Title: Danio rerio palmitoyl-protein hydrolase (lypla2) [Q6PBW8]

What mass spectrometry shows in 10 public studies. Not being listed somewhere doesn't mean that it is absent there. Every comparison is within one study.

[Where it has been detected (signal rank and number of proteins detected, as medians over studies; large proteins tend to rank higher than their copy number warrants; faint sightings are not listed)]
* PAC2 cells; #120 of 6400 (1 study)
* eye; #340 of 2700 (1 study)
* liver; #590 of 5200 (1 study)
* endothelial cells; #600 of 2000 (1 study)
* embryo; #730 of 2700 (2 studies, 360 to 1100)
* sperm; #980 of 4700 (1 study)
* tectum and habenula; #400 of 720 (1 study)
* atrium; #1100 of 5300 (1 study)
* telencephalon; #420 of 700 (1 study)
* medulla oblongata; #400 of 580 (1 study)
* ventricle; #1300 of 5000 (1 study)
* larval trunk; #1500 of 5700 (1 study)

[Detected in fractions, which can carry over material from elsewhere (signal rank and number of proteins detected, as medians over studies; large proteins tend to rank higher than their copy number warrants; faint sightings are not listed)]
* retina photoreceptors, outer segments; #280 of 1000 (1 study)